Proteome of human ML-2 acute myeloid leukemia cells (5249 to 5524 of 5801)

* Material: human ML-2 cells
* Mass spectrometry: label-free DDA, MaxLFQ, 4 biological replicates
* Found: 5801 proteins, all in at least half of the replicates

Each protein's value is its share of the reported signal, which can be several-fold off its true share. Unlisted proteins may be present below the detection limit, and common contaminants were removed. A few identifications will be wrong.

5249. RECQL4 (ATP-dependent DNA helicase Q4)  5.7 ppm, seen in 3 of 4
5250. GNG7 (Guanine nucleotide-binding protein G(I)/G(S)/G(O) subunit gamma-7)  5.7 ppm
5251. LENG1 (Leukocyte receptor cluster member 1)  5.7 ppm
5252. NAAA (N-acylethanolamine-hydrolyzing acid amidase)  5.7 ppm
5253. BEND3 (BEN domain-containing protein 3)  5.7 ppm
5254. KANSL2 (KAT8 regulatory NSL complex subunit 2)  5.7 ppm
5255. D2HGDH (D-2-hydroxyglutarate dehydrogenase, mitochondrial)  5.7 ppm
5256. TM7SF3 (Transmembrane 7 superfamily member 3)  5.7 ppm
5257. MAF1 (Repressor of RNA polymerase III transcription MAF1 homolog)  5.7 ppm
5258. DLGAP4 (Disks large-associated protein 4)  5.7 ppm, seen in 3 of 4
5259. YIF1A (Protein YIF1A)  5.7 ppm
5260. DTL (Denticleless protein homolog)  5.7 ppm
5261. KIT (Mast/stem cell growth factor receptor Kit)  5.7 ppm, seen in 2 of 4
5262. NLRP3 (NACHT, LRR and PYD domains-containing protein 3)  5.7 ppm
5263. RBM47 (RNA-binding protein 47)  5.7 ppm, seen in 3 of 4
5264. TMEM128 (Transmembrane protein 128)  5.6 ppm
5265. PACC1 (Proton-activated chloride channel)  5.6 ppm
5266. ATF7IP (Activating transcription factor 7-interacting protein 1)  5.6 ppm, seen in 3 of 4
5267. DCAF11 (DDB1- and CUL4-associated factor 11)  5.6 ppm
5268. ARB2A (Cotranscriptional regulator ARB2A)  5.6 ppm
5269. IFT122 (Intraflagellar transport protein 122 homolog)  5.6 ppm, seen in 3 of 4
5270. PDCL (Phosducin-like protein)  5.6 ppm, seen in 3 of 4
5271. NFRKB (Nuclear factor related to kappa-B-binding protein)  5.6 ppm
5272. CD37 (Leukocyte antigen CD37)  5.6 ppm
5273. SUDS3 (Sin3 histone deacetylase corepressor complex component SDS3)  5.6 ppm
5274. TNRC6B (Trinucleotide repeat-containing gene 6B protein)  5.6 ppm, seen in 3 of 4
5275. MPDU1 (Mannose-P-dolichol utilization defect 1 protein)  5.6 ppm, seen in 3 of 4
5276. TOMM6 (Mitochondrial import receptor subunit TOM6 homolog)  5.6 ppm
5277. UXT (Protein UXT)  5.5 ppm, seen in 3 of 4
5278. GPN3 (GPN-loop GTPase 3)  5.5 ppm
5279. LSM14B (Protein LSM14 homolog B)  5.5 ppm
5280. ARL14EP (ARL14 effector protein)  5.5 ppm
5281. EXOG (Nuclease EXOG, mitochondrial)  5.5 ppm
5282. MED11 (Mediator of RNA polymerase II transcription subunit 11)  5.5 ppm, seen in 3 of 4
5283. B3GNT2 (N-acetyllactosaminide beta-1,3-N-acetylglucosaminyltransferase 2)  5.5 ppm, seen in 3 of 4
5284. RNF7 (RING-box protein 2)  5.5 ppm
5285. STXBP1 (Syntaxin-binding protein 1)  5.5 ppm
5286. AP4E1 (AP-4 complex subunit epsilon-1)  5.5 ppm
5287. KIDINS220 (Kinase D-interacting substrate of 220 kDa)  5.5 ppm, seen in 3 of 4
5288. P2RX4 (P2X purinoceptor 4)  5.5 ppm, seen in 3 of 4
5289. ENOSF1 (Mitochondrial enolase superfamily member 1)  5.5 ppm
5290. PRR12 (Proline-rich protein 12)  5.4 ppm
5291. SHQ1 (Protein SHQ1 homolog)  5.4 ppm, seen in 2 of 4
5292. INTS15 (Integrator complex subunit 15)  5.4 ppm, seen in 3 of 4
5293. MSRB3 (Methionine-R-sulfoxide reductase B3)  5.4 ppm, seen in 3 of 4
5294. MAP1LC3B/MAP1LC3B2 (Microtubule-associated protein 1 light chain 3 beta)  5.4 ppm
5295. DMAC2 (Distal membrane-arm assembly complex protein 2)  5.4 ppm, seen in 2 of 4
5296. GTF2H3 (General transcription factor IIH subunit 3)  5.4 ppm
5297. NME4 (Nucleoside diphosphate kinase, mitochondrial)  5.4 ppm
5298. PAK4 (Serine/threonine-protein kinase PAK 4)  5.4 ppm, seen in 3 of 4
5299. PTPRA (Receptor-type tyrosine-protein phosphatase alpha)  5.4 ppm, seen in 3 of 4
5300. HAUS2 (HAUS augmin-like complex subunit 2)  5.4 ppm, seen in 3 of 4
5301. FAM133B/FAM133A (Protein FAM133B)  5.4 ppm
5302. CEP76 (Centrosomal protein of 76 kDa)  5.4 ppm
5303. MARK3 (MAP/microtubule affinity-regulating kinase 3)  5.3 ppm, seen in 3 of 4
5304. CHSY1 (Chondroitin sulfate synthase 1)  5.3 ppm
5305. BORCS8 (BLOC-1-related complex subunit 8)  5.3 ppm
5306. CDCA7L (Cell division cycle-associated 7-like protein)  5.3 ppm
5307. SEMA4D (Semaphorin-4D)  5.3 ppm, seen in 3 of 4
5308. SLC30A5 (Proton-coupled zinc antiporter SLC30A5)  5.3 ppm
5309. ANO10 (Anoctamin-10)  5.3 ppm, seen in 3 of 4
5310. CHKA (Choline kinase alpha)  5.3 ppm
5311. MKNK1 (MAP kinase-interacting serine/threonine-protein kinase 1)  5.3 ppm
5312. PLS1 (Plastin-1)  5.3 ppm
5313. SNX15 (Sorting nexin-15)  5.3 ppm, seen in 3 of 4
5314. MSMO1 (Methylsterol monooxygenase 1)  5.3 ppm
5315. BRD9 (Bromodomain-containing protein 9)  5.3 ppm
5316. GBP1 (Guanylate-binding protein 1)  5.3 ppm
5317. NFATC2 (Nuclear factor of activated T-cells, cytoplasmic 2)  5.3 ppm, seen in 3 of 4
5318. POP4 (Ribonuclease P protein subunit p29)  5.3 ppm
5319. IDUA (Alpha-L-iduronidase)  5.3 ppm
5320. ANKRD50 (Ankyrin repeat domain-containing protein 50)  5.3 ppm, seen in 3 of 4
5321. PIBF1 (Progesterone-induced-blocking factor 1)  5.3 ppm, seen in 3 of 4
5322. COX18 (Cytochrome c oxidase assembly protein COX18, mitochondrial)  5.2 ppm, seen in 3 of 4
5323. DOLPP1 (Dolichyldiphosphatase 1)  5.2 ppm, seen in 3 of 4
5324. RPAIN (RPA-interacting protein)  5.2 ppm
5325. EDRF1 (Erythroid differentiation-related factor 1)  5.2 ppm, seen in 2 of 4
5326. DCAF16 (DDB1- and CUL4-associated factor 16)  5.2 ppm
5327. MCUB (Calcium uniporter regulatory subunit MCUb, mitochondrial)  5.2 ppm
5328. NR2C2 (Nuclear receptor subfamily 2 group C member 2)  5.2 ppm
5329. SMCR8 (Guanine nucleotide exchange protein SMCR8)  5.2 ppm
5330. RBKS (Ribokinase)  5.2 ppm, seen in 3 of 4
5331. YY2 (Transcription factor YY2)  5.2 ppm
5332. CABIN1 (Calcineurin-binding protein cabin-1)  5.2 ppm, seen in 2 of 4
5333. KDM5B (Lysine-specific demethylase 5B)  5.1 ppm, seen in 2 of 4
5334. USP20 (Ubiquitin carboxyl-terminal hydrolase 20)  5.1 ppm
5335. SAMSN1 (SAM domain-containing protein SAMSN-1)  5.1 ppm
5336. AFDN (Afadin)  5.1 ppm
5337. AP4B1 (AP-4 complex subunit beta-1)  5.1 ppm, seen in 3 of 4
5338. CASP10 (Caspase-10)  5.1 ppm, seen in 3 of 4
5339. ZNF292 (Zinc finger protein 292)  5.1 ppm, seen in 3 of 4
5340. STXBP5 (Syntaxin-binding protein 5)  5.1 ppm
5341. VHL (von Hippel-Lindau disease tumor suppressor)  5.1 ppm, seen in 3 of 4
5342. HPDL (4-hydroxyphenylpyruvate dioxygenase-like protein)  5.1 ppm, seen in 3 of 4
5343. DNMT3A (DNA (cytosine-5)-methyltransferase 3A)  5.1 ppm, seen in 3 of 4
5344. AP3S2/ARPIN (AP-3 complex subunit sigma-2)  5.1 ppm
5345. CDC7 (Cell division cycle 7-related protein kinase)  5.1 ppm
5346. SMIM15 (Small integral membrane protein 15)  5 ppm
5347. BRAF (Serine/threonine-protein kinase B-raf)  5 ppm, seen in 2 of 4
5348. TRMT10A (tRNA methyltransferase 10 homolog A)  5 ppm, seen in 3 of 4
5349. CALCOCO1 (Calcium-binding and coiled-coil domain-containing protein 1)  5 ppm, seen in 3 of 4
5350. JAK3 (Tyrosine-protein kinase JAK3)  5 ppm, seen in 3 of 4
5351. GON7 (EKC/KEOPS complex subunit GON7)  5 ppm, seen in 3 of 4
5352. NT5DC3 (5'-nucleotidase domain-containing protein 3)  5 ppm
5353. HGSNAT (Heparan-alpha-glucosaminide N-acetyltransferase)  5 ppm
5354. TDRKH (Tudor and KH domain-containing protein)  5 ppm, seen in 3 of 4
5355. TMEM106B (Transmembrane protein 106B)  5 ppm, seen in 3 of 4
5356. CNPY4 (Protein canopy homolog 4)  5 ppm
5357. SMAD5 (Mothers against decapentaplegic homolog 5)  5 ppm
5358. CENPK (Centromere protein K)  4.9 ppm
5359. MND1 (Meiotic nuclear division protein 1 homolog)  4.9 ppm, seen in 3 of 4
5360. MAD2L1BP (MAD2L1-binding protein)  4.9 ppm, seen in 3 of 4
5361. DVL2 (Segment polarity protein dishevelled homolog DVL-2)  4.9 ppm
5362. WDR73 (Integrator complex assembly factor WDR73)  4.9 ppm
5363. FBN2 (Fibrillin-2)  4.9 ppm, seen in 2 of 4
5364. CENPT (Centromere protein T)  4.9 ppm, seen in 3 of 4
5365. NAA30 (N-alpha-acetyltransferase 30)  4.9 ppm
5366. SLC27A1 (Long-chain fatty acid transport protein 1)  4.9 ppm
5367. CDCA3 (Cell division cycle-associated protein 3)  4.9 ppm
5368. TBPL1 (TATA box-binding protein-like 1)  4.9 ppm, seen in 3 of 4
5369. SIN3B (Paired amphipathic helix protein Sin3b)  4.9 ppm
5370. ESPL1 (Separin)  4.9 ppm
5371. NARF (Nuclear prelamin A recognition factor)  4.9 ppm, seen in 3 of 4
5372. PARP9 (Protein mono-ADP-ribosyltransferase PARP9)  4.9 ppm
5373. GCHFR (GTP cyclohydrolase 1 feedback regulatory protein)  4.9 ppm
5374. CENPP (Centromere protein P)  4.9 ppm
5375. SIRT3 (NAD-dependent protein deacetylase sirtuin-3, mitochondrial)  4.8 ppm
5376. TRIP10 (Cdc42-interacting protein 4)  4.8 ppm
5377. FAM193A (Protein FAM193A)  4.8 ppm, seen in 3 of 4
5378. TXNDC15 (Thioredoxin domain-containing protein 15)  4.8 ppm
5379. MTFR2 (Mitochondrial fission regulator 2)  4.8 ppm
5380. HELB (DNA helicase B)  4.8 ppm, seen in 3 of 4
5381. NLRC4 (NLR family CARD domain-containing protein 4)  4.8 ppm, seen in 2 of 4
5382. RYBP (RING1 and YY1-binding protein)  4.8 ppm, seen in 3 of 4
5383. RAD51C (DNA repair protein RAD51 homolog 3)  4.8 ppm
5384. RNF170 (E3 ubiquitin-protein ligase RNF170)  4.8 ppm, seen in 3 of 4
5385. MTMR9 (Myotubularin-related protein 9)  4.7 ppm, seen in 3 of 4
5386. EAF1 (ELL-associated factor 1)  4.7 ppm, seen in 3 of 4
5387. TRAPPC6A (Trafficking protein particle complex subunit 6A)  4.7 ppm
5388. GDAP1 (Ganglioside-induced differentiation-associated protein 1)  4.7 ppm, seen in 3 of 4
5389. SOWAHD (Ankyrin repeat domain-containing protein SOWAHD)  4.7 ppm
5390. C15orf39 (Uncharacterized protein C15orf39)  4.7 ppm
5391. CRBN (Protein cereblon)  4.7 ppm
5392. FCHO1 (F-BAR domain only protein 1)  4.7 ppm
5393. RP9 (Retinitis pigmentosa 9 protein)  4.7 ppm, seen in 3 of 4
5394. TIMM17A (Mitochondrial import inner membrane translocase subunit Tim17-A)  4.7 ppm
5395. TFEB (Transcription factor EB)  4.7 ppm
5396. ERICH1 (Glutamate-rich protein 1)  4.6 ppm, seen in 3 of 4
5397. SNX11 (Sorting nexin-11)  4.6 ppm, seen in 3 of 4
5398. TCAF1 (TRPM8 channel-associated factor 1)  4.6 ppm, seen in 3 of 4
5399. TAF12 (Transcription initiation factor TFIID subunit 12)  4.6 ppm
5400. VSIR (V-type immunoglobulin domain-containing suppressor of T-cell activation)  4.6 ppm
5401. RAD51 (DNA repair protein RAD51 homolog 1)  4.6 ppm, seen in 2 of 4
5402. NFKBIA (NF-kappa-B inhibitor alpha)  4.6 ppm, seen in 3 of 4
5403. SLC41A3 (Solute carrier family 41 member 3)  4.6 ppm
5404. CEP250 (Centrosome-associated protein CEP250)  4.6 ppm, seen in 2 of 4
5405. ZNF740 (Zinc finger protein 740)  4.6 ppm
5406. MAP3K1 (Mitogen-activated protein kinase kinase kinase 1)  4.6 ppm
5407. PLEKHG4 (Puratrophin-1)  4.6 ppm, seen in 2 of 4
5408. ZNRF2 (E3 ubiquitin-protein ligase ZNRF2)  4.6 ppm
5409. ZFYVE16 (Zinc finger FYVE domain-containing protein 16)  4.6 ppm
5410. PKNOX1 (Homeobox protein PKNOX1)  4.6 ppm
5411. LDB1 (LIM domain-binding protein 1)  4.6 ppm, seen in 2 of 4
5412. KYNU (Kynureninase)  4.6 ppm, seen in 3 of 4
5413. NDUFS5 (NADH dehydrogenase [ubiquinone] iron-sulfur protein 5)  4.6 ppm, seen in 3 of 4
5414. MRPL51 (Large ribosomal subunit protein mL51)  4.5 ppm, seen in 3 of 4
5415. MAP2K6 (Dual specificity mitogen-activated protein kinase kinase 6)  4.5 ppm
5416. RANBP6 (Ran-binding protein 6)  4.5 ppm, seen in 3 of 4
5417. RINL (Ras and Rab interactor-like protein)  4.5 ppm
5418. LGALSL (Galectin-related protein)  4.5 ppm, seen in 3 of 4
5419. IL10RB (Interleukin-10 receptor subunit beta)  4.5 ppm
5420. RFXAP (Regulatory factor X-associated protein)  4.5 ppm
5421. RAB23 (Ras-related protein Rab-23)  4.5 ppm, seen in 3 of 4
5422. DDAH1 (N(G),N(G)-dimethylarginine dimethylaminohydrolase 1)  4.5 ppm, seen in 2 of 4
5423. RNASEH1 (Ribonuclease H1)  4.5 ppm, seen in 3 of 4
5424. ZDHHC13 (Palmitoyltransferase ZDHHC13)  4.4 ppm
5425. NPEPL1 (Probable aminopeptidase NPEPL1)  4.4 ppm
5426. ERF (ETS domain-containing transcription factor ERF)  4.4 ppm
5427. FAM118B (Protein FAM118B)  4.3 ppm, seen in 3 of 4
5428. DENND1B (DENN domain-containing protein 1B)  4.3 ppm, seen in 2 of 4
5429. POGLUT2 (Protein O-glucosyltransferase 2)  4.3 ppm
5430. ZNF385A (Zinc finger protein 385A)  4.3 ppm, seen in 3 of 4
5431. NOL12 (Nucleolar protein 12)  4.3 ppm
5432. TRAPPC2/TRAPPC2B (Trafficking protein particle complex subunit 2)  4.3 ppm, seen in 3 of 4
5433. REL (Proto-oncogene c-Rel)  4.3 ppm, seen in 3 of 4
5434. RGS14 (Regulator of G-protein signaling 14)  4.3 ppm, seen in 3 of 4
5435. SCRN3 (Secernin-3)  4.3 ppm, seen in 2 of 4
5436. CASP9 (Caspase-9)  4.3 ppm, seen in 3 of 4
5437. LPGAT1 (Acyl-CoA:lysophosphatidylglycerol acyltransferase 1)  4.3 ppm
5438. NFKB2 (Nuclear factor NF-kappa-B p100 subunit)  4.3 ppm, seen in 3 of 4
5439. SLC35E1 (Solute carrier family 35 member E1)  4.3 ppm, seen in 3 of 4
5440. RNFT1 (E3 ubiquitin-protein ligase RNFT1)  4.3 ppm
5441. TRMT13 (tRNA:m(4)X modification enzyme TRM13 homolog)  4.2 ppm, seen in 3 of 4
5442. INO80 (Chromatin-remodeling ATPase INO80)  4.2 ppm, seen in 2 of 4
5443. LGALS12 (Galectin-12)  4.2 ppm
5444. IRF2 (Interferon regulatory factor 2)  4.2 ppm, seen in 2 of 4
5445. PHF23 (PHD finger protein 23)  4.2 ppm
5446. FHL3 (Four and a half LIM domains protein 3)  4.2 ppm, seen in 3 of 4
5447. FIGNL1 (Fidgetin-like protein 1)  4.2 ppm
5448. HECA (Headcase protein homolog)  4.2 ppm
5449. BCL2L12 (Bcl-2-like protein 12)  4.2 ppm, seen in 2 of 4
5450. ZBTB40 (Zinc finger and BTB domain-containing protein 40)  4.2 ppm, seen in 3 of 4
5451. CPQ (Carboxypeptidase Q)  4.1 ppm, seen in 3 of 4
5452. ADGRE2 (Adhesion G protein-coupled receptor E2)  4.1 ppm
5453. PRDM10 (PR domain zinc finger protein 10)  4.1 ppm, seen in 3 of 4
5454. DMD (Dystrophin)  4.1 ppm, seen in 2 of 4
5455. RFXANK (DNA-binding protein RFXANK)  4.1 ppm
5456. NOTCH2 (Neurogenic locus notch homolog protein 2)  4.1 ppm, seen in 3 of 4
5457. CRTC1 (CREB-regulated transcription coactivator 1)  4.1 ppm
5458. CCNY (Cyclin-Y)  4.1 ppm, seen in 3 of 4
5459. PGS1 (CDP-diacylglycerol--glycerol-3-phosphate 3-phosphatidyltransferase, mitochondrial)  4.1 ppm
5460. GTF2H4 (General transcription factor IIH subunit 4)  4 ppm, seen in 3 of 4
5461. TASOR2 (Protein TASOR 2)  4 ppm, seen in 3 of 4
5462. GTF3C6 (General transcription factor 3C polypeptide 6)  4 ppm, seen in 3 of 4
5463. VPS13D (Intermembrane lipid transfer protein VPS13D)  4 ppm, seen in 2 of 4
5464. NAA38 (N-alpha-acetyltransferase 38, NatC auxiliary subunit)  4 ppm
5465. SLC35B3 (Adenosine 3'-phospho 5'-phosphosulfate transporter 2)  4 ppm
5466. TAPT1 (Transmembrane anterior posterior transformation protein 1 homolog)  4 ppm, seen in 3 of 4
5467. MYSM1 (Deubiquitinase MYSM1)  4 ppm, seen in 3 of 4
5468. RAB37 (Ras-related protein Rab-37)  4 ppm, seen in 2 of 4
5469. NABP2 (SOSS complex subunit B1)  3.9 ppm, seen in 2 of 4
5470. MATK (Megakaryocyte-associated tyrosine-protein kinase)  3.9 ppm, seen in 2 of 4
5471. FOXP4 (Forkhead box protein P4)  3.9 ppm, seen in 3 of 4
5472. SPECC1L (Cytospin-A)  3.9 ppm, seen in 2 of 4
5473. KDM1B (Lysine-specific histone demethylase 2)  3.9 ppm, seen in 3 of 4
5474. ATP11C (Phospholipid-transporting ATPase IG)  3.9 ppm, seen in 2 of 4
5475. C2orf76 (UPF0538 protein C2orf76)  3.9 ppm, seen in 3 of 4
5476. RABAC1 (Prenylated Rab acceptor protein 1)  3.9 ppm, seen in 3 of 4
5477. PPCDC (Phosphopantothenoylcysteine decarboxylase)  3.9 ppm
5478. CORO2A (Coronin-2A)  3.9 ppm, seen in 3 of 4
5479. UBN1 (Ubinuclein-1)  3.9 ppm, seen in 2 of 4
5480. ZCCHC9 (Zinc finger CCHC domain-containing protein 9)  3.9 ppm, seen in 2 of 4
5481. RBMX2 (RNA-binding motif protein, X-linked 2)  3.9 ppm, seen in 2 of 4
5482. POFUT2 (GDP-fucose protein O-fucosyltransferase 2)  3.9 ppm, seen in 3 of 4
5483. CANT1 (Soluble calcium-activated nucleotidase 1)  3.9 ppm, seen in 2 of 4
5484. CRIPT (Cysteine-rich PDZ-binding protein)  3.9 ppm, seen in 3 of 4
5485. TCF12 (Transcription factor 12)  3.9 ppm, seen in 3 of 4
5486. MLLT10 (Protein AF-10)  3.9 ppm, seen in 3 of 4
5487. PWWP2A (PWWP domain-containing protein 2A)  3.9 ppm, seen in 3 of 4
5488. ITFG2 (KICSTOR complex protein ITFG2)  3.9 ppm, seen in 3 of 4
5489. FRMD8 (FERM domain-containing protein 8)  3.8 ppm, seen in 3 of 4
5490. ARL11 (ADP-ribosylation factor-like protein 11)  3.8 ppm, seen in 3 of 4
5491. DESI1 (Desumoylating isopeptidase 1)  3.8 ppm, seen in 3 of 4
5492. SLC38A5 (Sodium-coupled neutral amino acid transporter 5)  3.8 ppm, seen in 2 of 4
5493. NEK6 (Serine/threonine-protein kinase Nek6)  3.8 ppm, seen in 3 of 4
5494. ZNF691 (Zinc finger protein 691)  3.8 ppm, seen in 3 of 4
5495. DTWD2 (tRNA-uridine aminocarboxypropyltransferase 2)  3.8 ppm, seen in 3 of 4
5496. FCSK (L-fucose kinase)  3.8 ppm
5497. IGF2BP2 (Insulin-like growth factor 2 mRNA-binding protein 2)  3.8 ppm, seen in 3 of 4
5498. TMUB2 (Transmembrane and ubiquitin-like domain-containing protein 2)  3.8 ppm
5499. PEX1 (Peroxisomal ATPase PEX1)  3.7 ppm, seen in 3 of 4
5500. ADCY7 (Adenylate cyclase type 7)  3.7 ppm
5501. KLHDC3 (Kelch domain-containing protein 3)  3.7 ppm, seen in 3 of 4
5502. PTTG1 (Securin)  3.7 ppm
5503. ZNF121 (Zinc finger protein 121)  3.7 ppm, seen in 3 of 4
5504. CLN5 (Bis(monoacylglycero)phosphate synthase CLN5)  3.7 ppm, seen in 3 of 4
5505. COX19 (Cytochrome c oxidase assembly protein COX19)  3.7 ppm, seen in 3 of 4
5506. PRR11 (Proline-rich protein 11)  3.7 ppm
5507. GTPBP3 (5-taurinomethyluridine-[tRNA] synthase subunit GTPB3, mitochondrial)  3.7 ppm, seen in 3 of 4
5508. EI24 (Etoposide-induced protein 2.4 homolog)  3.7 ppm, seen in 2 of 4
5509. HJURP (Holliday junction recognition protein)  3.7 ppm, seen in 3 of 4
5510. LLGL1 (Lethal(2) giant larvae protein homolog 1)  3.7 ppm, seen in 3 of 4
5511. BAD (Bcl2-associated agonist of cell death)  3.7 ppm, seen in 3 of 4
5512. NHLRC3 (NHL repeat-containing protein 3)  3.7 ppm, seen in 2 of 4
5513. YTHDF1 (YTH domain-containing family protein 1)  3.7 ppm, seen in 2 of 4
5514. CEP135 (Centrosomal protein of 135 kDa)  3.6 ppm, seen in 3 of 4
5515. MRPS21 (Small ribosomal subunit protein bS21m)  3.6 ppm, seen in 3 of 4
5516. SLC39A8 (Metal cation symporter ZIP8)  3.6 ppm, seen in 3 of 4
5517. CBX2 (Chromobox protein homolog 2)  3.6 ppm, seen in 2 of 4
5518. TP53 (Cellular tumor antigen p53)  3.6 ppm, seen in 2 of 4
5519. EBF1 (Transcription factor COE1)  3.6 ppm, seen in 2 of 4
5520. RIN3 (Ras and Rab interactor 3)  3.6 ppm, seen in 2 of 4
5521. UCKL1 (Uridine-cytidine kinase-like 1)  3.6 ppm
5522. ACAD10 (Acyl-CoA dehydrogenase family member 10)  3.6 ppm, seen in 2 of 4
5523. IGF2 (Insulin-like growth factor 2)  3.6 ppm
5524. TPCN1 (Two pore channel protein 1)  3.6 ppm, seen in 3 of 4